## RNA binding motif protein 12 (RBM12) in Bos taurus [F1MND5]

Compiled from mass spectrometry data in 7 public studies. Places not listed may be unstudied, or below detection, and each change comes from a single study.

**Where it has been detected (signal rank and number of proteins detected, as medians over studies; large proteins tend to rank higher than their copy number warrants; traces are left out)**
  MDBK cells  no. 580 of 3100 (1 study)
  MDBK cells (Bos taurus with Caprine alphaherpesvirus 1)  no. 600 of 3100 (1 study)
  arcuate nucleus  no. 2000 of 4300 (1 study)
  granulosa cells  no. 2200 of 4100 (1 study)
  anterior pituitary  no. 2200 of 3800 (1 study)
  kidney  no. 2700 of 5200 (1 study)
  testis  no. 2700 of 4400 (1 study)
  myoblasts  no. 2900 of 4800 (1 study)

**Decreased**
  conventional differentiation medium vs undifferentiated myoblasts in myoblast medium, in primary bovine myoblast lines derived from skeletal muscle and expanded in culture: 1.5× (n=2)